# Protein abundance in whole Drosophila melanogaster larvae 96 hours after egg laying [1-503 of 5032]

Whole third-instar fruit fly larvae were collected 96 hours after egg laying. They are the control genotype in a wCS background, without Lsp2 knockdown. The study asks how the larval storage protein Lsp2 carries the effect of juvenile nutrition into adult protein synthesis and lifespan.

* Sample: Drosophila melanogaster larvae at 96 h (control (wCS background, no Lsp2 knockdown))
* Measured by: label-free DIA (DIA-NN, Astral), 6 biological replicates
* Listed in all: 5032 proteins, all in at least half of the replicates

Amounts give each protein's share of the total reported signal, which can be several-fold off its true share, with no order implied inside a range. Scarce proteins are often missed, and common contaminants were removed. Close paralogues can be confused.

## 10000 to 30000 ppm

| gene | description |
| --- | --- |
| Acbp6 | Acyl-CoA binding protein 6, isoform A |
| Act57B | Actin-57B |
| Argk1 | Arginine kinase 1 |
| Cpr47Eg | Cuticular protein 47Eg |
| CT22515 | RE24635p |
| fabp | Fatty acid binding protein, isoform B |
| RpLP2 | Large ribosomal subunit protein P2 |

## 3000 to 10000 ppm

| gene | protein name |
| --- | --- |
| Acbp5 | Acyl-CoA binding protein 5 |
| Act42A | Actin-42A |
| Act79B | Actin, larval muscle |
| Ald1 | Fructose-bisphosphate aldolase |
| alphaTub84B/alphaTub84D | Tubulin alpha-1 chain |
| alphaTub85E | Tubulin alpha-2 chain |
| anon-WO0118547.344 | transketolase |
| Ar1 | Aldo-keto reductase 1B |
| ATPsynCF6 | ATP synthase-coupling factor 6, mitochondrial |
| ATPsynE | ATP synthase subunit e, mitochondrial |
| ATPsynG | ATP synthase subunit |
| betaTub56D | Tubulin beta-1 chain |
| blw | ATP synthase subunit alpha, mitochondrial |
| bt | Bent, isoform F |
| Cpr47Ec | Cuticular protein 47Ec |
| Cpr65Ax1 | Cuticular protein 65Ax1 |
| Dmel\CG12983 | Uncharacterized protein, isoform D |
| eEF1alpha1 | Elongation factor 1-alpha 1 |
| eEF2 | Eukaryotic translation elongation factor 2 |
| eIF4A | Eukaryotic initiation factor 4A |
| Eno | Enolase |
| FASN1 | Fatty acid synthase |
| Gapdh2 | Glyceraldehyde-3-phosphate dehydrogenase 2 |
| Gpdh1 | Glycerol-3-phosphate dehydrogenase [NAD(+)], cytoplasmic |
| Hsc70-3 | Endoplasmic reticulum chaperone BiP |
| Hsc70-4 | Heat shock 70 kDa protein cognate 4 |
| Hsp83 | Heat shock protein 83 |
| Idh | Isocitrate dehydrogenase |
| IM33 | Immune induced molecule 33, isoform A |
| Jon65Aiv | Jonah 65Aiv |
| Lcp2 | Larval cuticle protein 2 |
| Lcp65Ac | Cuticle protein DCP2 |
| Lsp1gamma | Larval serum protein 1 gamma chain |
| Mhc | Myosin heavy chain, muscle |
| Mlc2 | Myosin regulatory light chain 2 |
| Mlp60A | Muscle LIM protein 1 |
| Mlp84B | Muscle LIM protein Mlp84B |
| Mp20 | Muscle-specific protein 20 |
| porin | Voltage-dependent anion-selective channel |
| Prm | Paramyosin, long form |
| Pyk | Pyruvate kinase |
| Rack1 | Small ribosomal subunit protein RACK1 |
| RpL11 | Large ribosomal subunit protein uL5 |
| RpL35A | Large ribosomal subunit protein eL33 |
| RpL36 | Large ribosomal subunit protein eL36 |
| RpL5 | Large ribosomal subunit protein uL18 |
| RpL8 | Large ribosomal subunit protein uL2 |
| RpLP0 | Large ribosomal subunit protein uL10 |
| RpS20 | Small ribosomal subunit protein uS10 |
| RpS27 | 40S ribosomal protein S27 |
| RpS3 | Small ribosomal subunit protein uS3 |
| RpS6 | Small ribosomal subunit protein eS6 |
| RpS9 | Small ribosomal subunit protein uS4 |
| SERCA | Calcium-transporting ATPase sarcoplasmic/endoplasmic reticulum type |
| sesB | ADP,ATP carrier protein |
| sls | Sallimus, isoform Q |
| Tm1 | Tropomyosin-1, isoforms 9A/A/B |
| tsr | Cofilin/actin-depolymerizing factor homolog |
| Vha26 | V-type proton ATPase subunit E |
| wupA | Troponin I |

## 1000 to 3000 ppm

| gene | description |
| --- | --- |
| 14-3-3epsilon | 14-3-3 protein epsilon |
| 14-3-3zeta | 14-3-3 protein zeta |
| Acly | ATP-citrate synthase |
| Acsf2 | Medium-chain acyl-CoA ligase ACSF2, mitochondrial |
| Actn | Alpha-actinin, sarcomeric |
| Adh | Alcohol dehydrogenase |
| anon-WO0153538.36 | Acetyl-CoA hydrolase |
| AnxB9 | Annexin B9 |
| apolpp | Apolipophorins |
| Ar3 | BcDNA.GH10614 |
| Atpalpha | Sodium/potassium-transporting ATPase subunit alpha |
| ATPsynbeta | ATP synthase subunit beta, mitochondrial |
| ATPsynD | ATP synthase subunit d, mitochondrial |
| ATPsynF | Putative ATP synthase subunit f, mitochondrial |
| ATPsyngamma | ATP synthase subunit gamma, mitochondrial |
| ATPsynO | ATP synthase subunit O, mitochondrial |
| Bacc | Bacchus |
| BEST:CK00496 | Uncharacterized protein, isoform A |
| Calr | Calreticulin |
| Cat | Catalase |
| Cds | Phosphatidate cytidylyltransferase, photoreceptor-specific |
| CG17896 | Probable methylmalonate-semialdehyde/malonate-semialdehyde dehydrogenase [acylating], mitochondrial |
| cib | Ciboulot, isoform A |
| COX4 | Cytochrome c oxidase subunit 4 |
| COX5A | Cytochrome c oxidase subunit 5A, mitochondrial |
| COX6B | Cytochrome c oxidase subunit |
| cPges | Cytosolic Prostaglandin E synthase |
| Cs1 | Probable citrate synthase, mitochondrial |
| Cyp1 | Peptidyl-prolyl cis-trans isomerase |
| Cyp28a5 | Probable cytochrome P450 28a5 |
| cype | Cyclope, isoform A |
| Cyt-b5 | Cytochrome b5 |
| Df31 | Anon1A4 |
| DIGF-1 | Uncharacterized protein, isoform A |
| Dmel\CG10505 | Uncharacterized protein |
| Dmel\CG11267 | 10 kDa heat shock protein, mitochondrial |
| Dmel\CG2852 | Peptidyl-prolyl cis-trans isomerase |
| Dmel\CG31313 | GEO08217p1 |
| Dmel\CG5023 | GH21596p |
| Dmel\CG9782 | RE04467p |
| Dp1 | Dodeca-satellite-binding protein 1, isoform A |
| eEF1gamma | Elongation factor 1-gamma |
| EG:34F3.5 | EG:34F3.5 protein |
| ERp60 | Protein disulfide-isomerase |
| Etfb | Electron transfer flavoprotein subunit beta |
| Galphas | G protein alpha s subunit |
| Gdh | Glutamate dehydrogenase, mitochondrial |
| GH07925p | Short/branched chain specific acyl-CoA dehydrogenase, mitochondrial |
| Glyp | Glycogen phosphorylase |
| Gp93 | Heat shock protein 83 |
| Gs1 | Glutamine synthetase 1, mitochondrial |
| Gs2 | Glutamine synthetase 2 cytoplasmic |
| Gtpx | Glutathione peroxidase |
| Had1 | L-gulonate 3-dehydrogenase |
| His2Av | Histone H2A.v |
| His2B | Histone H2B |
| His3 | Histone H3 |
| His4 | Histone H4 |
| Hsp60A | Heat shock protein 60A |
| Idh3a | Probable isocitrate dehydrogenase [NAD] subunit alpha, mitochondrial |
| Idh3b | Isocitric dehydrogenase subunit beta |
| Jwa | PRA1 family protein |
| Lsp1alpha | Larval serum protein 1 alpha chain |
| Lsp1beta | Larval serum protein 1 beta chain |
| Lsp2 | Larval serum protein 2 |
| mAcon1 | Aconitate hydratase, mitochondrial |
| Mdh1 | Malate dehydrogenase |
| Mdh2 | Malate dehydrogenase, mitochondrial |
| Men | Malic enzyme |
| Mf | Mf5 protein |
| Moca-cyp | peptidylprolyl isomerase |
| muc | dihydrolipoyllysine-residue acetyltransferase |
| Nplp2 | Neuropeptide-like 2 |
| Nurf-38 | Inorganic pyrophosphatase |
| Obp99b | General odorant-binding protein 99b |
| Past1 | EH domain containing protein |
| Pcb | Pyruvate carboxylase |
| Pdhb | Pyruvate dehydrogenase E1 component subunit beta, mitochondrial |
| Pdi | Protein disulfide-isomerase |
| Pgd | 6-phosphogluconate dehydrogenase, decarboxylating |
| Pgk | Phosphoglycerate kinase |
| PPO2 | Phenoloxidase 2 |
| Prx2 | Peroxiredoxin 2 |
| Prx5 | Peroxiredoxin-5 |
| RpL12 | Large ribosomal subunit protein uL11 |
| RpL13 | Large ribosomal subunit protein eL13 |
| RpL18 | Large ribosomal subunit protein eL18 |
| RpL18A | Large ribosomal subunit protein eL20 |
| RpL21 | 60S ribosomal protein L21 |
| RpL27 | 60S ribosomal protein L27 |
| RpL3 | Large ribosomal subunit protein uL3 |
| RpL36A | Large ribosomal subunit protein eL42 |
| RpLP1 | Large ribosomal subunit protein P1 |
| RpS11 | Small ribosomal subunit protein uS17 |
| RpS12 | Small ribosomal subunit protein eS12 |
| RpS13 | Small ribosomal subunit protein uS15 |
| RpS15 | Small ribosomal subunit protein uS19 |
| RpS15Aa | Small ribosomal subunit protein uS8A |
| RpS16 | Small ribosomal subunit protein uS9 |
| RpS18 | Small ribosomal subunit protein uS13 |
| RpS19a | Small ribosomal subunit protein eS19A |
| RpS2 | Small ribosomal subunit protein uS5 |
| RpS21 | Small ribosomal subunit protein eS21 |
| RpS23 | Small ribosomal subunit protein uS12 |
| RpS28b | Small ribosomal subunit protein eS28 |
| RpS7 | Small ribosomal subunit protein eS7 |
| RpS8 | Small ribosomal subunit protein eS8 |
| Sccpdh2 | RH49330p |
| ScsbetaA | Succinate--CoA ligase |
| slf | HL04814p |
| sta | Small ribosomal subunit protein uS2 |
| Tapdelta | Translocon-associated protein subunit delta |
| Tctp | Translationally-controlled tumor protein homolog |
| Tm2 | Tropomyosin-2 |
| Tppl | Trehalose 6-phosphate phosphatase |
| up | Troponin T, skeletal muscle |
| UQCR-14 | Cytochrome b-c1 complex subunit 7 |
| UQCR-C1 | Mitochondrial-processing peptidase subunit beta |
| Vha68-2 | V-type proton ATPase catalytic subunit A isoform 2 |
| vib | MIP08680p |

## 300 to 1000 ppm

| gene | description |
| --- | --- |
| Acaa | HL08109p |
| Acbp4 | Acyl-CoA binding protein 4 |
| ACC | Acetyl-CoA carboxylase, isoform A |
| AcCoAS | Acetyl-coenzyme A synthetase |
| Acox1 | Acyl-coenzyme A oxidase 1 |
| Acox3 | Acyl-coenzyme A oxidase |
| Acsl | long-chain-fatty-acid--CoA ligase |
| Ae2 | Anion exchange protein |
| Ahcy | Adenosylhomocysteinase |
| AhcyL1 | Adenosylhomocysteinase-like 1 |
| Ak2 | Adenylate kinase 2 |
| Aldh | Aldehyde dehydrogenase |
| Aldh-III | Aldehyde dehydrogenase |
| alpha-Spec | Spectrin alpha chain |
| Ance-4 | Angiotensin-converting enzyme |
| anon-WO0172774.58 | LD47970p |
| AnxB11 | Annexin B11 |
| Aprt | Adenine phosphoribosyltransferase |
| Apt1 | palmitoyl-protein hydrolase |
| Ar5 | LD24679p |
| Arc1 | Activity-regulated cytoskeleton associated protein 1 |
| Argl | Argininosuccinate lyase, isoform B |
| Arpc1 | Actin-related protein 2/3 complex subunit |
| ATPsynB | ATP synthase subunit b, mitochondrial |
| B52 | Serine-arginine protein 55 |
| BcDNA:RE33866 | ATP synthase F1 subunit epsilon |
| beta-Spec | Spectrin beta chain |
| betaTub97EF | Tubulin beta chain |
| bgm | Very long-chain-fatty-acid--CoA ligase bubblegum |
| bic | Transcription factor BTF3 |
| Bsg | Basigin, isoform G |
| btsz | Bitesize, isoform I |
| CaBP1 | Protein disulfide-isomerase A6 homolog |
| Cam | Calmodulin |
| capt | Adenylyl cyclase-associated protein |
| Ccp84Af | Ccp84Af |
| CCT1 | T-complex protein 1 subunit alpha |
| CCT3 | T-complex protein 1 subunit gamma |
| Cdc37 | Hsp90 co-chaperone Cdc37 |
| CG10982 | Uncharacterized protein, isoform B |
| CG117799 | Mitochondrial import inner membrane translocase subunit TIM44 |
| CG15347-RB | LP18071p |
| CG3760 | Protein CDV3 homolog |
| CG3960 | Uncharacterized protein, isoform I |
| CG45078 | Uncharacterized protein CG45078 |
| Chd64 | Transgelin |
| cher | Cheerio, isoform M |
| cl | Thioredoxin domain-containing protein 17 |
| cm | AP-3 complex subunit mu |
| Cmpk | UMP-CMP kinase |
| Cndp2 | Carnosine dipeptidase 2, isoform A |
| Cpr49Af | Cuticular protein 49Af, isoform A |
| Cpr51A | Cuticular protein 51A |
| Cpr57A | Cuticular protein 57A, isoform A |
| CT25774 | CG8997 protein |
| Cth | cystathionine gamma-lyase |
| Ctl2 | Choline transporter-like 2 |
| CtsB | Cathepsin B1, isoform A |
| CtsK2 | RH39096p |
| Cyp4e2 | Cytochrome P450 4e2 |
| Cys | Cystatin-like protein |
| Cyt-c-p | Cytochrome c-2 |
| Cyt-c1 | Cytochrome c1, isoform A |
| Desat1 | Desaturase 1, isoform A |
| Dhpr | Dihydropteridine reductase |
| Dip-B | Dipeptidase B, isoform A |
| Dld | Dihydrolipoyl dehydrogenase |
| Dmel\CG10527 | Farnesoic acid O-methyl transferase domain-containing protein |
| Dmel\CG10550 | Uncharacterized protein, isoform B |
| Dmel\CG11151 | GEO07753p1 |
| Dmel\CG11961 | FXNA-like protease |
| Dmel\CG13220 | GEO09659p1 |
| Dmel\CG13321 | RE03883p |
| Dmel\CG13324 | Salivary secreted peptide |
| Dmel\CG13457 | Uncharacterized protein, isoform B |
| Dmel\CG13887 | Endoplasmic reticulum transmembrane protein |
| Dmel\CG1532 | Uncharacterized protein, isoform A |
| Dmel\CG17597 | propanoyl-CoA C-acyltransferase |
| Dmel\CG2233 | GH20802p |
| Dmel\CG31075 | Uncharacterized protein, isoform A |
| Dmel\CG31086 | Uncharacterized protein, isoform A |
| Dmel\CG31198 | Aminopeptidase |
| Dmel\CG34215 | GEO11311p1 |
| Dmel\CG4115 | LD12305p |
| Dmel\CG4563 | RE01528p |
| Dmel\CG5355 | Prolyl endopeptidase |
| Dmel\CG5399 | GH25158p |
| Dmel\CG5958 | MIP26555p1 |
| Dmel\CG6028 | GH23390p |
| Dmel\CG6178 | Luciferin 4-monooxygenase |
| Dmel\CG6878 | Reactive oxygen species modulator 1 |
| Dmel\CG8888 | GH26015p |
| Dmel\CG8993 | GEO01508p1 |
| Dmel\CG9281 | ATP-binding cassette sub-family F member 2 |
| Dmel\CG9331 | Glyoxylate reductase/hydroxypyruvate reductase |
| Dmel\CG9380 | Uncharacterized protein, isoform D |
| Dmel\CG9512 | GH11762p |
| Dmel\CG9577 | Delta(3,5)-Delta(2,4)-dienoyl-CoA isomerase, mitochondrial |
| dmGlut | Dietary and metabolic glutamate transporter |
| DppIII | Dipeptidyl peptidase 3 |
| EbpIII | Ejaculatory bulb-specific protein 3 |
| Echs1 | Enoyl-CoA hydratase, mitochondrial |
| eEF1delta | Probable elongation factor 1-delta |
| eEF5 | Eukaryotic translation initiation factor 5A |
| EG:BACR7A4.14 | EG:BACR7A4.14 protein |
| eIF2alpha | Eukaryotic translation initiation factor 2 subunit 1 |
| eIF2beta | Eukaryotic translation initiation factor 2 subunit 2 |
| eIF3a | Eukaryotic translation initiation factor 3 subunit A |
| eIF3c | Eukaryotic translation initiation factor 3 subunit C |
| eIF4B | Eukaryotic initiation factor 4B |
| EP2317 | Uncharacterized protein, isoform D |
| ergic53 | Ergic53, isoform A |
| faf | Probable ubiquitin carboxyl-terminal hydrolase FAF |
| Fdh | Alcohol dehydrogenase class-3 |
| Fim | Fimbrin |
| Fkbp12 | Peptidyl-prolyl cis-trans isomerase Fkbp12 |
| Fkbp39 | 39 kDa FK506-binding nuclear protein |
| fon | Fondue, isoform D |
| Fum1 | fumarate hydratase |
| Gabat | (S)-3-amino-2-methylpropionate transaminase |
| Gal | Beta galactosidase, isoform B |
| Gapdh1 | Glyceraldehyde-3-phosphate dehydrogenase 1 |
| GCS2alpha | Glucosidase II subunit alpha |
| Gdi | Rab GDP dissociation inhibitor |
| Gfat1 | glutamine--fructose-6-phosphate transaminase (isomerizing) |
| glob1 | GEO09476p1 |
| GluProRS | Bifunctional glutamate/proline--tRNA ligase |
| Got2 | Aspartate aminotransferase |
| Grx3 | LD40224p |
| GstD1 | Glutathione S-transferase D1 |
| GstE12 | Glutathione S transferase E12, isoform A |
| GstE3 | FI01423p |
| GstE7 | Glutathione S transferase E7 |
| Hexo1 | beta-N-acetylhexosaminidase |
| HIP/HIP-R | Hsc70-interacting protein 1 |
| His1 | Histone H1 |
| hlk | Lethal (2) 01289, isoform F |
| Hsc70-5 | Heat shock 70 kDa protein cognate 5 |
| HspB8 | RE23625p |
| hts | Protein hu-li tai shao |
| Idgf4 | Chitinase-like protein Idgf4 |
| Idh3g | Isocitrate dehydrogenase (NAD(+)) 3 non-catalytic subunit gamma, isoform A |
| Irp-1B | Iron regulatory protein 1B |
| jdp | J domain-containing protein |
| Jon25Biii | Jonah 25Biii |
| kra | Protein krasavietz |
| l(2)34Fc | Defense protein l(2)34Fc |
| LamC | Lamin-C |
| Ldsdh1 | NADP-retinol dehydrogenase |
| lectin-24A | Lectin-24A |
| lost | LD30155p |
| LP05416 | CG7916 protein |
| mag | Lipase |
| Manf | Mesencephalic astrocyte-derived neurotrophic factor homolog |
| Mcad | Medium-chain specific acyl-CoA dehydrogenase, mitochondrial |
| mdy | O-acyltransferase |
| mEFTu1 | Elongation factor Tu |
| Mfe2 | Peroxisomal multifunctional enzyme type 2 |
| Mgtor | Nucleoprotein TPR |
| Mic26-27 | MICOS complex subunit |
| mip120 | Protein lin-54 homolog |
| Mitofilin | MICOS complex subunit Mic60 |
| Mlc-c | Myosin light chain cytoplasmic, isoform B |
| Moe | Moesin/ezrin/radixin homolog 1 |
| Mpcp1 | Phosphate carrier protein, mitochondrial |
| Mpcp2 | Phosphate carrier protein, mitochondrial |
| Mpi | mannose-6-phosphate isomerase |
| mRpL32 | Large ribosomal subunit protein bL32m |
| msk | D-Importin 7/RanBP7 |
| Msp300 | Muscle-specific protein 300 kDa |
| mt:Cyt-b | Cytochrome b |
| mtd | Oxidation resistance protein 1 |
| Mtpalpha | enoyl-CoA hydratase |
| Myo61F | Unconventional myosin IC |
| Nacalpha | Nascent polypeptide-associated complex subunit alpha |
| Nap1 | LD21576p |
| ND-13B | NADH dehydrogenase (Ubiquinone) 13 kDa B subunit |
| ND-24 | NADH dehydrogenase (Ubiquinone) 24 kDa subunit, isoform A |
| ND-39 | NADH dehydrogenase [ubiquinone] 1 alpha subcomplex subunit 9, mitochondrial |
| ND-42 | NADH dehydrogenase [ubiquinone] 1 alpha subcomplex subunit 10, mitochondrial |
| ND-49 | Complex I-49kD |
| ND-75 | NADH-ubiquinone oxidoreductase 75 kDa subunit, mitochondrial |
| ND-B17 | GM23292p |
| ND-B17.2 | NADH dehydrogenase [ubiquinone] 1 alpha subcomplex subunit 12 |
| ND-MLRQ | GEO09626p1 |
| ND-PDSW | NADH dehydrogenase [ubiquinone] 1 beta subcomplex subunit 10 |
| Nlp | Nucleoplasmin-like protein |
| NP15.6 | NADH dehydrogenase [ubiquinone] 1 beta subcomplex subunit 11, mitochondrial |
| nudC | Nuclear migration protein nudC |
| Oatp58Da | Solute carrier organic anion transporter family member |
| Obp44a | Odorant-binding protein 44a, isoform A |
| Obp83g | GEO07581p1 |
| Obp99c | GEO07291p1 |
| Obsc | Protein Obscurin |
| obst-B | BcDNA.GH02976 |
| Ogdh | 2-oxoglutarate dehydrogenase, mitochondrial |
| OstDelta | Dolichyl-diphosphooligosaccharide--protein glycosyltransferase subunit 2 |
| pAbp | Polyadenylate-binding protein |
| Paics | Bifunctional phosphoribosylaminoimidazole carboxylase/phosphoribosylaminoimidazole succinocarboxamide synthetase |
| Pdha | Pyruvate dehydrogenase E1 component subunit alpha |
| Pdxk | Pyridoxal kinase |
| Pebp1 | LP12095p |
| Pepck1 | Phosphoenolpyruvate carboxykinase [GTP] |
| Pfdn1 | GEO07746p1 |
| Pfk | ATP-dependent 6-phosphofructokinase |
| Pgi | Glucose-6-phosphate isomerase |
| Pglym78 | Phosphoglycerate mutase |
| Pgm1 | Phosphoglucomutase 1 |
| Phb1 | Prohibitin 1 |
| PhLP2 | Phosducin-like protein 2 |
| Pka-C1 | cAMP-dependent protein kinase catalytic subunit 1 |
| PMCA | Calcium-transporting ATPase |
| PolE2 | DNA polymerase epsilon subunit 2 |
| Polr2D | DNA-directed RNA polymerase II subunit Rpb4 |
| Pp1-13C | Serine/threonine-protein phosphatase alpha-3 isoform |
| Pp2A-29B | Serine/threonine-protein phosphatase PP2A 65 kDa regulatory subunit |
| Prosalpha4 | Proteasome subunit alpha type-7-1 |
| Prosalpha5 | Proteasome subunit alpha type-5 |
| Prosalpha6 | Proteasome subunit alpha type-1 |
| Prosalpha7 | Proteasome subunit alpha type-3 |
| Prosbeta2 | Proteasome subunit beta |
| Prosbeta5 | Proteasome subunit beta |
| prtp | Thioredoxin domain-containing protein 5 homolog |
| Prx3 | Thioredoxin-dependent peroxide reductase, mitochondrial |
| Ptp69D | Tyrosine-protein phosphatase 69D |
| Rab1 | FI01544p |
| Rab10 | Ras-related protein Rab-10 |
| Rab11 | Rab11 |
| ReepB | Receptor expression-enhancing protein |
| regucalcin | Regucalcin, isoform D |
| RFeSP | Cytochrome b-c1 complex subunit Rieske, mitochondrial |
| RH61753p | MICOS complex subunit MIC10 |
| Rho1 | Ras-like GTP-binding protein Rho1 |
| RhoGDI | Rho GDP-dissociation inhibitor 3 |
| roh | Reduction of Rh1, isoform A |
| RpL10 | Large ribosomal subunit protein uL16 |
| RpL10Ab | Large ribosomal subunit protein uL1 |
| RpL13A | Large ribosomal subunit protein uL13 |
| RpL15 | Large ribosomal subunit protein eL15 |
| RpL23A | FI01658p |
| RpL24 | Large ribosomal subunit protein eL24 |
| RpL26 | Large ribosomal subunit protein uL24 |
| RpL27A | Large ribosomal subunit protein uL15 |
| RpL28 | Large ribosomal subunit protein eL28 |
| RpL31 | Large ribosomal subunit protein eL31 |
| RpL34a | Large ribosomal subunit protein eL34 |
| RpL37-1 | Large ribosomal subunit protein eL37A |
| RpL4 | Large ribosomal subunit protein uL4 |
| RpL6 | Large ribosomal subunit protein eL6 |
| RpL7 | Large ribosomal subunit protein uL30 |
| Rpn3 | Probable 26S proteasome non-ATPase regulatory subunit 3 |
| RpS10b | Small ribosomal subunit protein eS10B |
| RpS14a/RpS14b | Small ribosomal subunit protein uS11A |
| RpS24 | 40S ribosomal protein S24 |
| RpS25 | Small ribosomal subunit protein eS25 |
| RpS26 | Small ribosomal subunit protein eS26 |
| RpS27A | Ubiquitin-ribosomal protein eS31 fusion protein |
| RpS29 | Small ribosomal subunit protein uS14 |
| RpS4 | Small ribosomal subunit protein eS4 |
| Rpt1 | 26S proteasome regulatory subunit 7 |
| Rpt2 | 26S proteasome regulatory subunit 4 |
| Rtnl1 | Reticulon-like protein |
| rush | Pleckstrin homology domain-containing family F member 1 homolog |
| RyR | Ryanodine receptor |
| Saf-B | Scaffold attachment factor B, isoform B |
| Sap47 | Synapse-associated protein of 47 kDa |
| Scot | Succinyl-CoA:3-ketoacid-coenzyme A transferase, mitochondrial |
| scu | 3-hydroxyacyl-CoA dehydrogenase type-2 |
| SdhA | Succinate dehydrogenase [ubiquinone] flavoprotein subunit, mitochondrial |
| sdt | MAGUK p55 subfamily member 5 |
| sea | Citrate transport protein |
| Sec61alpha | DSec61alpha |
| SerRS | serine--tRNA ligase |
| shot | Short stop, isoform H |
| shv | DnaJ homolog shv |
| slgA | Proline dehydrogenase 1, mitochondrial |
| Sod1 | Superoxide dismutase [Cu-Zn] |
| Sod2 | Superoxide dismutase [Mn], mitochondrial |
| spidey | RH59310p |
| sqd | RNA-binding protein squid |
| su(r) | Dihydropyrimidine dehydrogenase |
| Sumo | Small ubiquitin-related modifier |
| svr | Carboxypeptidase D |
| Synd | LD46328p |
| Tep4 | Thioester-containing protein 4, isoform B |
| TER94 | Transitional endoplasmic reticulum ATPase TER94 |
| Tim9a | Mitochondrial import inner membrane translocase subunit Tim9 |
| Tim9b | Mitochondrial import inner membrane translocase subunit Tim10B |
| Tmem214 | AT01533p |
| tmn | RE20510p |
| Tom40 | Mitochondrial import receptor subunit TOM40 homolog 1 |
| Tpi | Triosephosphate isomerase |
| Tpr2 | Tetratricopeptide repeat protein 2 |
| Trap1 | Heat shock protein 75 kDa, mitochondrial |
| TrpRS | tryptophan--tRNA ligase |
| Trx2 | Thioredoxin-2 |
| Tsp42Ee | Tetraspanin |
| Tudor-SN | Staphylococcal nuclease domain-containing protein 1 |
| Uev1A | GEO06356p1 |
| UGP | UTP--glucose-1-phosphate uridylyltransferase |
| UK114 | RutC family protein UK114 |
| UQCR-C2 | AT02348p |
| Uro | Uricase |
| Usp16-45 | Ubiquitin carboxyl-terminal hydrolase 16/45 |
| Vajk2 | RH04334p |
| ValRS | Valine--tRNA ligase |
| verm | Vermiform, isoform I |
| Vha100-2 | V-type proton ATPase subunit a |
| Vha14-1 | V-type proton ATPase subunit F 1 |
| Vha36-1 | V-type proton ATPase subunit D 1 |
| Vha44 | V-type proton ATPase subunit C |
| Vha55 | V-type proton ATPase subunit B |
| VhaSFD | V-type proton ATPase subunit H |
| vig | LD07162p |
| vig2 | SD06613p |
| wal | Electron transfer flavoprotein subunit alpha |

Arginine kinase, the invertebrate phosphagen kinase that buffers ATP in muscle, heads the list, followed by acyl-CoA and fatty acid binding proteins, cuticular proteins, and muscle actin, tropomyosin, paramyosin and myosin. These reflect the body-wall muscle and cuticle of a whole larva. Ribosomal proteins and glycolytic enzymes are also prominent, as expected in a fast-growing animal, and Jonah gut proteases appear because the gut is included.